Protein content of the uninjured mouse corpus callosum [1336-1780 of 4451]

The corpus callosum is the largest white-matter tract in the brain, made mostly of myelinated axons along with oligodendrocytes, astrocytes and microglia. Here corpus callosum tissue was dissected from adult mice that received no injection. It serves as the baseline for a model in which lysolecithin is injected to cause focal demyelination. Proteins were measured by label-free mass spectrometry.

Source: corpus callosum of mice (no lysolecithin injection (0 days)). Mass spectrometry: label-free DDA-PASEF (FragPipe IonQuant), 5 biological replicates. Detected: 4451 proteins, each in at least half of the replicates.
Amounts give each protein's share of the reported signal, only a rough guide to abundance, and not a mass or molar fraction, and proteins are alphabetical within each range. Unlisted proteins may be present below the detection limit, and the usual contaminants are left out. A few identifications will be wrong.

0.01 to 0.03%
- Acad8 Isobutyryl-CoA dehydrogenase, mitochondrial
- Acadsb Short/branched chain specific acyl-CoA dehydrogenase, mitochondrial
- Acsl1 Long-chain-fatty-acid--CoA ligase 1
- Acy1 Aminoacylase-1
- Ado 2-aminoethanethiol dioxygenase
- Adss2 Adenylosuccinate synthetase isozyme 2
- Afg3l2 Mitochondrial inner membrane m-AAA protease component AFG3L2
- Aifm1 Apoptosis-inducing factor 1, mitochondrial
- Aip AH receptor-interacting protein
- Ak3 GTP:AMP phosphotransferase AK3, mitochondrial
- Akap12 A-kinase anchor protein 12
- Akap5 A-kinase anchor protein 5
- Aldh1a1 Aldehyde dehydrogenase 1A1
- Aldh1b1 Aldehyde dehydrogenase X, mitochondrial
- Alg2 Alpha-1,3/1,6-mannosyltransferase ALG2
- Anp32b Acidic leucine-rich nuclear phosphoprotein 32 family member B
- Ap1m1 AP-1 complex subunit mu-1
- Ap3m2 AP-3 complex subunit mu-2
- Apc Adenomatous polyposis coli protein
- Api5 Apoptosis inhibitor 5
- Arfip2 Arfaptin-2
- Arhgef12 Rho guanine nucleotide exchange factor 12
- Armcx2 Armadillo repeat-containing X-linked protein 2
- Arpc5 Actin-related protein 2/3 complex subunit 5
- Asah1 Acid ceramidase
- Asap1 Arf-GAP with SH3 domain, ANK repeat and PH domain-containing protein 1
- Atg3 Ubiquitin-like-conjugating enzyme ATG3
- Atl2 Atlastin-2
- Atl3 Atlastin-3
- Atp5if1 ATPase inhibitor, mitochondrial
- Atp6ap2 Renin receptor
- Bcr Breakpoint cluster region protein
- Bltp1 Bridge-like lipid transfer protein family member 1
- Blvra Biliverdin reductase A
- Braf Serine/threonine-protein kinase B-raf
- Btf3l4 Transcription factor BTF3 homolog 4
- Cacna1b Voltage-dependent N-type calcium channel subunit alpha-1B
- Cacng8 Voltage-dependent calcium channel gamma-8 subunit
- Camkk2 Calcium/calmodulin-dependent protein kinase kinase 2
- Carm1 Histone-arginine methyltransferase CARM1
- Cd34 Hematopoietic progenitor cell antigen CD34
- Cdc42bpb Serine/threonine-protein kinase MRCK beta
- Celf2 CUGBP Elav-like family member 2
- Chl1 Neural cell adhesion molecule L1-like protein
- Chmp6 Charged multivesicular body protein 6
- Chordc1 Cysteine and histidine-rich domain-containing protein 1
- Chp1 Calcineurin B homologous protein 1
- Clstn1 Calsyntenin-1
- Cntnap1 Contactin-associated protein 1
- Cntnap2 Contactin-associated protein-like 2
- Cops6 COP9 signalosome complex subunit 6
- Cops7a COP9 signalosome complex subunit 7a
- Coro1c Coronin-1C
- Csde1 Cold shock domain-containing protein E1
- Csnk2a1 Casein kinase II subunit alpha
- Ctnnd2 Catenin delta-2
- Dctn3 Dynactin subunit 3
- Ddx6 Probable ATP-dependent RNA helicase DDX6
- Degs1 Sphingolipid delta(4)-desaturase DES1
- Dek Protein DEK
- Denr Density-regulated protein
- Dlg3 Disks large homolog 3
- Dtna Dystrobrevin alpha
- Dynlt3 Dynein light chain Tctex-type 3
- Ebp 3-beta-hydroxysteroid-Delta(8),Delta(7)-isomerase
- Eci1 Enoyl-CoA delta isomerase 1, mitochondrial
- Eif1 Eukaryotic translation initiation factor 1
- Eif3c Eukaryotic translation initiation factor 3 subunit C
- Eif3j1 Eukaryotic translation initiation factor 3 subunit J-A
- Eif3l Eukaryotic translation initiation factor 3 subunit L
- Eif3m Eukaryotic translation initiation factor 3 subunit M
- Eif4g2 Eukaryotic translation initiation factor 4 gamma 2
- Eif5 Eukaryotic translation initiation factor 5
- Enoph1 Enolase-phosphatase E1
- Erlin2 Erlin-2
- Ezr Ezrin
- Faah Fatty-acid amide hydrolase 1
- Fabp7 Fatty acid-binding protein, brain
- Faf2 FAS-associated factor 2
- Fah Fumarylacetoacetase
- Fahd2a Oxaloacetate tautomerase Fahd2a, mitochondrial
- Fam98a Protein FAM98A
- Fbxo42 F-box only protein 42
- Fermt2 Fermitin family homolog 2
- Fkbp4 Peptidyl-prolyl cis-trans isomerase FKBP4
- Flot1 Flotillin-1
- G3bp2 Ras GTPase-activating protein-binding protein 2
- G6pdx Glucose-6-phosphate 1-dehydrogenase X
- Gaa Lysosomal alpha-glucosidase
- Gabra1 Gamma-aminobutyric acid receptor subunit alpha-1
- Gad2 Glutamate decarboxylase 2
- Gak Cyclin-G-associated kinase
- Gart Trifunctional purine biosynthetic protein adenosine-3
- Git1 ARF GTPase-activating protein GIT1
- Gk Glycerol kinase
- Gna13 Guanine nucleotide-binding protein subunit alpha-13
- Golga4 Golgin subfamily A member 4
- Gpx1 Glutathione peroxidase 1
- Grem1 Gremlin-1
- Gripap1 GRIP1-associated protein 1
- Gsk3a Glycogen synthase kinase-3 alpha
- Gss Glutathione synthetase
- Gstk1 Glutathione S-transferase kappa 1
- Gucy1b1 Guanylate cyclase soluble subunit beta-1
- H2bc7 Histone H2B type 1-F/J/L
- Hars1 Histidine--tRNA ligase, cytoplasmic
- Hcn2 Potassium/sodium hyperpolarization-activated cyclic nucleotide-gated channel 2
- Hdgf Hepatoma-derived growth factor
- Hexb Beta-hexosaminidase subunit beta
- Hmgb2 High mobility group protein B2
- Hmgcs1 Hydroxymethylglutaryl-CoA synthase, cytoplasmic
- Iars2 Isoleucine--tRNA ligase, mitochondrial
- Inpp1 Inositol polyphosphate 1-phosphatase
- Inpp4a Inositol polyphosphate-4-phosphatase type I A
- Irgq Immunity-related GTPase family Q protein
- Iscu Iron-sulfur cluster assembly enzyme ISCU
- Isoc2a Isochorismatase domain-containing protein 2A
- Itgb4 Integrin beta-4
- Itgb8 Integrin beta-8
- Itpka Inositol-trisphosphate 3-kinase A
- Kars1 Lysine--tRNA ligase
- Kctd12 BTB/POZ domain-containing protein KCTD12
- Kgd4 Alpha-ketoglutarate dehydrogenase component 4
- Kiaa0513 Uncharacterized protein KIAA0513
- Kif5b Kinesin-1 heavy chain
- Llgl1 Lethal(2) giant larvae protein homolog 1
- Lmna Prelamin-A/C
- Lonp1 Lon protease homolog, mitochondrial
- Lrpprc Leucine-rich PPR motif-containing protein, mitochondrial
- Lrrc59 Leucine-rich repeat-containing protein 59
- Macf1 Microtubule-actin cross-linking factor 1, isoforms 1/2/3/4
- Magi1 Membrane-associated guanylate kinase, WW and PDZ domain-containing protein 1
- Map6d1 MAP6 domain-containing protein 1
- Mcu Calcium uniporter protein, mitochondrial
- Me1 NADP-dependent malic enzyme
- Mecr Enoyl-[acyl-carrier-protein] reductase, mitochondrial
- Mob4 MOB-like protein phocein
- Mras Ras-related protein M-Ras
- Mtx1 Metaxin-1
- Mtx2 Metaxin-2
- Myo5a Unconventional myosin-Va
- Mypop Myb-related transcription factor, partner of profilin
- Nampt Nicotinamide phosphoribosyltransferase
- Ndufaf2 NADH dehydrogenase [ubiquinone] 1 alpha subcomplex assembly factor 2
- Npm1 Nucleophosmin
- Nptxr Neuronal pentraxin receptor
- Numbl Numb-like protein
- Oplah 5-oxoprolinase
- Oxsr1 Serine/threonine-protein kinase OSR1
- Pa2g4 Proliferation-associated protein 2G4
- Pacs1 Phosphofurin acidic cluster sorting protein 1
- Pafah1b3 Platelet-activating factor acetylhydrolase IB subunit alpha1
- Pak2 Serine/threonine-protein kinase PAK 2
- Pccb Propionyl-CoA carboxylase beta chain, mitochondrial
- Pde8b High affinity cAMP-specific and IBMX-insensitive 3',5'-cyclic phosphodiesterase 8B
- Pfdn6 Prefoldin subunit 6
- Pgls 6-phosphogluconolactonase
- Pi4ka Phosphatidylinositol 4-kinase alpha
- Plec Plectin
- Plxna4 Plexin-A4
- Por NADPH--cytochrome P450 reductase
- Ppp2r5c Serine/threonine-protein phosphatase 2A 56 kDa regulatory subunit gamma isoform
- Prkaca cAMP-dependent protein kinase catalytic subunit alpha
- Prkar2a cAMP-dependent protein kinase type II-alpha regulatory subunit
- Prxl2a Peroxiredoxin-like 2A
- Psmc6 26S proteasome regulatory subunit 10B
- Psmd14 26S proteasome non-ATPase regulatory subunit 14
- Psmd2 26S proteasome non-ATPase regulatory subunit 2
- Psmd7 26S proteasome non-ATPase regulatory subunit 7
- Pspc1 Paraspeckle component 1
- Ptn Pleiotrophin
- Ptpn11 Tyrosine-protein phosphatase non-receptor type 11
- Pvalb Parvalbumin alpha
- Pycr2 Pyrroline-5-carboxylate reductase 2
- Rabggta Geranylgeranyl transferase type-2 subunit alpha
- Rangap1 Ran GTPase-activating protein 1
- Rap1gap Rap1 GTPase-activating protein 1
- Rapgef2 Rap guanine nucleotide exchange factor 2
- Rdx Radixin
- Relch RAB11-binding protein RELCH
- Rhot1 Mitochondrial Rho GTPase 1
- Rmdn3 Regulator of microtubule dynamics protein 3
- Rnf14 E3 ubiquitin-protein ligase RNF14
- Rogdi Protein rogdi homolog
- Rpl11 Large ribosomal subunit protein uL5
- Rpl12 Large ribosomal subunit protein uL11
- Rpl9 Large ribosomal subunit protein uL6
- Rplp2 Large ribosomal subunit protein P2
- Rps17 Small ribosomal subunit protein eS17
- Rps19 Small ribosomal subunit protein eS19
- Rps7 Small ribosomal subunit protein eS7
- S100a6 Protein S100-A6
- S1pr5 Sphingosine 1-phosphate receptor 5
- Sarnp SAP domain-containing ribonucleoprotein
- Scn8a Sodium channel protein type 8 subunit alpha
- Scrn3 Secernin-3
- Sec14l2 SEC14-like protein 2
- Sec23a Protein transport protein Sec23A
- Sec61b Protein transport protein Sec61 subunit beta
- Sh3bgrl Adapter Sh3bgrl
- Shisa4 Protein shisa-4
- Sik3 Serine/threonine-protein kinase SIK3
- Sirt3 NAD-dependent protein deacetylase sirtuin-3
- Slc38a3 Sodium-coupled neutral amino acid transporter 3
- Slc7a8 Large neutral amino acids transporter small subunit 2
- Slk STE20-like serine/threonine-protein kinase
- Sms Spermine synthase
- Snrpd2 Small nuclear ribonucleoprotein Sm D2
- Snx1 Sorting nexin-1
- Src Proto-oncogene tyrosine-protein kinase Src
- Srm Spermidine synthase
- Stk38l Serine/threonine-protein kinase 38-like
- Stx4 Syntaxin-4
- Stx7 Syntaxin-7
- Stxbp3 Syntaxin-binding protein 3
- Suclg2 Succinate--CoA ligase [GDP-forming] subunit beta, mitochondrial
- Syt2 Synaptotagmin-2
- Tacc1 Transforming acidic coiled-coil-containing protein 1
- Tars1 Threonine--tRNA ligase 1, cytoplasmic
- Tbca Tubulin-specific chaperone A
- Them4 Acyl-coenzyme A thioesterase THEM4
- Them6 Protein THEM6
- Thsd7a Thrombospondin type-1 domain-containing protein 7A
- Timm44 Mitochondrial import inner membrane translocase subunit TIM44
- Tmed10 Transmembrane emp24 domain-containing protein 10
- Tmed9 Transmembrane emp24 domain-containing protein 9
- Tmem65 Transmembrane protein 65
- Tmod2 Tropomodulin-2
- Tmpo Lamina-associated polypeptide 2, isoforms beta/delta/epsilon/gamma
- Tollip Toll-interacting protein
- Tpd52l2 Tumor protein D54
- Tpp1 Tripeptidyl-peptidase 1
- Trappc2 Trafficking protein particle complex subunit 2
- Trappc4 Trafficking protein particle complex subunit 4
- Trim9 E3 ubiquitin-protein ligase TRIM9
- Tsr2 Pre-rRNA-processing protein TSR2 homolog
- Ttc1 Tetratricopeptide repeat protein 1
- Ugt8 2-hydroxyacylsphingosine 1-beta-galactosyltransferase
- Vcl Vinculin
- Vps16 Vacuolar protein sorting-associated protein 16 homolog
- Vps4a Vacuolar protein sorting-associated protein 4A
- Wbp2 WW domain-binding protein 2
- Wdr47 WD repeat-containing protein 47
- Xpo1 Exportin-1
- Yod1 Ubiquitin thioesterase OTU1

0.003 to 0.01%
- Abcb8 Mitochondrial potassium channel ATP-binding subunit
- Acaca Acetyl-CoA carboxylase 1
- Acad9 Complex I assembly factor ACAD9, mitochondrial
- Acap2 Arf-GAP with coiled-coil, ANK repeat and PH domain-containing protein 2
- Acot2 Acyl-coenzyme A thioesterase 2, mitochondrial
- Acss2 Acetyl-coenzyme A synthetase, cytoplasmic
- Adam10 Disintegrin and metalloproteinase domain-containing protein 10
- Adam11 Disintegrin and metalloproteinase domain-containing protein 11
- Adrm1 Proteasomal ubiquitin receptor ADRM1
- Ahcyl2 Putative adenosylhomocysteinase 3
- Ampd2 AMP deaminase 2
- Anxa2 Annexin A2
- Ap1g1 AP-1 complex subunit gamma-1
- Apex1 DNA repair nuclease/redox regulator APEX1
- Apmap Adipocyte plasma membrane-associated protein
- Arhgap35 Rho GTPase-activating protein 35
- Arl1 ADP-ribosylation factor-like protein 1
- Armc10 Armadillo repeat-containing protein 10
- Armcx3 Armadillo repeat-containing X-linked protein 3
- Atad1 Outer mitochondrial transmembrane helix translocase
- Atg7 Ubiquitin-like modifier-activating enzyme ATG7
- Atxn10 Ataxin-10
- Bcat1 Branched-chain-amino-acid aminotransferase, cytosolic
- Bles03 UPF0696 protein C11orf68 homolog
- Bnip1 Vesicle transport protein SEC20
- Bri3bp BRI3-binding protein
- Btbd17 BTB/POZ domain-containing protein 17
- Btbd8 BTB/POZ domain-containing protein 8
- C2cd2l Phospholipid transfer protein C2CD2L
- Camk1 Calcium/calmodulin-dependent protein kinase type 1
- Camk2g Calcium/calmodulin-dependent protein kinase type II subunit gamma
- Capns1 Calpain small subunit 1
- Cbx3 Chromobox protein homolog 3
- Cfap36 Cilia- and flagella-associated protein 36
- Cnn3 Calponin-3
- Cntn2 Contactin-2
- Copa Coatomer subunit alpha
- Copb1 Coatomer subunit beta
- Cope Coatomer subunit epsilon
- Copg1 Coatomer subunit gamma-1
- Cplx3 Complexin-3
- Cpne1 Copine-1
- Cuta Protein CutA
- Cyth2 Cytohesin-2
- Dag1 Dystroglycan 1
- Dctn6 Dynactin subunit 6
- Ddt D-dopachrome decarboxylase
- Ddx1 ATP-dependent RNA helicase DDX1
- Ddx19a ATP-dependent RNA helicase DDX19A
- Dgkz Diacylglycerol kinase zeta
- Diaph2 Protein diaphanous homolog 2
- Dlg4 Disks large homolog 4
- Dnajb12 DnaJ homolog subfamily B member 12
- Eci2 Enoyl-CoA delta isomerase 2
- Eif2s3x Eukaryotic translation initiation factor 2 subunit 3, X-linked
- Eif4g3 Eukaryotic translation initiation factor 4 gamma 3
- Eprs1 Bifunctional glutamate/proline--tRNA ligase
- Erp29 Endoplasmic reticulum resident protein 29
- Erp44 Endoplasmic reticulum resident protein 44
- Fam136a Protein FAM136A
- Fam162a Protein FAM162A
- Fam171b Protein FAM171B
- Fam241b Protein FAM241B
- Fn3krp Ketosamine-3-kinase
- Gabrg2 Gamma-aminobutyric acid receptor subunit gamma-2
- Gde1 Glycerophosphodiester phosphodiesterase 1
- Gdpd1 Lysophospholipase D GDPD1
- Ggct Gamma-glutamylcyclotransferase
- Gnaz Guanine nucleotide-binding protein G(z) subunit alpha
- Gng12 Guanine nucleotide-binding protein G(I)/G(S)/G(O) subunit gamma-12
- Gprin1 G protein-regulated inducer of neurite outgrowth 1
- Gpt Alanine aminotransferase 1
- Gria1 Glutamate receptor 1
- Gria3 Glutamate receptor 3
- Grk2 Beta-adrenergic receptor kinase 1
- Gyg1 Glycogenin-1
- Hdlbp Vigilin
- Hibch 3-hydroxyisobutyryl-CoA hydrolase, mitochondrial
- Hint2 Adenosine 5'-monophosphoramidase HINT2
- Hint3 Adenosine 5'-monophosphoramidase HINT3
- Hmgcl Hydroxymethylglutaryl-CoA lyase, mitochondrial
- Hnrnph1 Heterogeneous nuclear ribonucleoprotein H
- Hsd17b11 Estradiol 17-beta-dehydrogenase 11
- Huwe1 E3 ubiquitin-protein ligase HUWE1
- Ilf2 Interleukin enhancer-binding factor 2
- Josd2 Josephin-2
- Kcnma1 Calcium-activated potassium channel subunit alpha-1
- Klc2 Kinesin light chain 2
- Kpna1 Importin subunit alpha-5
- Kpna3 Importin subunit alpha-4
- Kpna6 Importin subunit alpha-7
- Lpar1 Lysophosphatidic acid receptor 1
- Lypla1 Acyl-protein thioesterase 1
- Macrod1 ADP-ribose glycohydrolase MACROD1
- Mat2a S-adenosylmethionine synthase isoform type-2
- Matr3 Matrin-3
- Mccc2 Methylcrotonoyl-CoA carboxylase beta chain, mitochondrial
- Me3 NADP-dependent malic enzyme, mitochondrial
- Mff Mitochondrial fission factor
- Micos10 MICOS complex subunit Mic10
- Mlc1 Membrane protein MLC1
- Mlec Malectin
- Mlst8 Target of rapamycin complex subunit LST8
- Mpc1 Mitochondrial pyruvate carrier 1
- Mpst 3-mercaptopyruvate sulfurtransferase
- Mtap S-methyl-5'-thioadenosine phosphorylase
- Mtch1 Mitochondrial carrier homolog 1
- Mtnd4 NADH-ubiquinone oxidoreductase chain 4
- Nckipsd NCK-interacting protein with SH3 domain
- Ncs1 Neuronal calcium sensor 1
- Necap2 Adaptin ear-binding coat-associated protein 2
- Nedd4 E3 ubiquitin-protein ligase NEDD4
- Nfu1 NFU1 iron-sulfur cluster scaffold homolog, mitochondrial
- Nit1 Deaminated glutathione amidase
- Nmt1 Glycylpeptide N-tetradecanoyltransferase 1
- Nup133 Nuclear pore complex protein Nup133
- Oga Protein O-GlcNAcase
- Pacs2 Phosphofurin acidic cluster sorting protein 2
- Paip1 Polyadenylate-binding protein-interacting protein 1
- Pcyt2 Ethanolamine-phosphate cytidylyltransferase
- Pde10a cAMP and cAMP-inhibited cGMP 3',5'-cyclic phosphodiesterase 10A
- Penk Proenkephalin-A
- Pfas Phosphoribosylformylglycinamidine synthase
- Pmm1 Phosphomannomutase 1
- Pnp Purine nucleoside phosphorylase
- Ppa2 Inorganic pyrophosphatase 2, mitochondrial
- Ppm1b Protein phosphatase 1B
- Ppm1f Protein phosphatase 1F
- Ppp1r11 E3 ubiquitin-protein ligase PPP1R11
- Ppt1 Palmitoyl-protein thioesterase 1
- Preb Guanine nucleotide-exchange factor SEC12
- Prmt1 Protein arginine N-methyltransferase 1
- Prrt3 Proline-rich transmembrane protein 3
- Psmd6 26S proteasome non-ATPase regulatory subunit 6
- Psmd8 26S proteasome non-ATPase regulatory subunit 8
- Psmd9 26S proteasome non-ATPase regulatory subunit 9
- Ptp4a2 Protein tyrosine phosphatase type IVA 2
- Q8K1L6 Uncharacterized protein C16orf74 homolog
- Rab22a Ras-related protein Rab-22A
- Rab4b Ras-related protein Rab-4B
- Rabgap1 Rab GTPase-activating protein 1
- Rap1gap2 Rap1 GTPase-activating protein 2
- Rps14 Small ribosomal subunit protein uS11
- Rps26 Small ribosomal subunit protein eS26
- Rps29 Small ribosomal subunit protein uS14
- Ruvbl1 RuvB-like 1
- Ruvbl2 RuvB-like 2
- Scn1b Sodium channel regulatory subunit beta-1
- Sec62 Translocation protein SEC62
- Serpina3k Serine protease inhibitor A3K
- Set Protein SET
- Sez6l2 Seizure 6-like protein 2
- Sgtb Small glutamine-rich tetratricopeptide repeat-containing protein beta
- Slc1a4 Neutral amino acid transporter A
- Slc25a1 Tricarboxylate transport protein, mitochondrial
- Slc25a23 Mitochondrial adenyl nucleotide antiporter SLC25A23
- Slc27a4 Long-chain fatty acid transport protein 4
- Slc6a9 Sodium- and chloride-dependent glycine transporter 1
- Smim1 Small integral membrane protein 1
- Snx27 Sorting nexin-27
- Snx5 Sorting nexin-5
- Sort1 Sortilin
- Srp68 Signal recognition particle subunit SRP68
- Stat3 Signal transducer and activator of transcription 3
- Strn Striatin
- Stxbp5 Syntaxin-binding protein 5
- Stxbp5l Syntaxin-binding protein 5-like
- Synpr Synaptoporin
- Taco1 Translational activator of cytochrome c oxidase 1
- Tbcd Tubulin-specific chaperone D
- Tecpr1 Tectonin beta-propeller repeat-containing protein 1
- Timm10 Mitochondrial import inner membrane translocase subunit Tim10
- Timm10b Mitochondrial import inner membrane translocase subunit Tim10 B
- Tiprl TIP41-like protein
- Tmem33 Transmembrane protein 33
- Tmem35a Novel acetylcholine receptor chaperone
- Tmx4 Thioredoxin-related transmembrane protein 4
- Tnc Tenascin
- Tnpo2 Transportin-2
- Trap1 Heat shock protein 75 kDa, mitochondrial
- Trim28 Transcription intermediary factor 1-beta
- Txnrd1 Thioredoxin reductase 1, cytoplasmic
- Uba3 NEDD8-activating enzyme E1 catalytic subunit
- Ube2k Ubiquitin-conjugating enzyme E2 K
- Ubxn6 UBX domain-containing protein 6
- Uggt1 UDP-glucose:glycoprotein glucosyltransferase 1
- Usp9x Ubiquitin carboxyl-terminal hydrolase 9X
- Vars1 Valine--tRNA ligase
- Vat1l Synaptic vesicle membrane protein VAT-1 homolog-like
- Vim Vimentin
- Vps26a Vacuolar protein sorting-associated protein 26A
- Vps28 Vacuolar protein sorting-associated protein 28 homolog
- Vps36 Vacuolar protein-sorting-associated protein 36
- Vps45 Vacuolar protein sorting-associated protein 45
- Washc4 WASH complex subunit 4
- Wdr37 WD repeat-containing protein 37
- Wdr48 WD repeat-containing protein 48
- Zc2hc1a Zinc finger C2HC domain-containing protein 1A
- Zfr Zinc finger RNA-binding protein
- Znrd2 Protein ZNRD2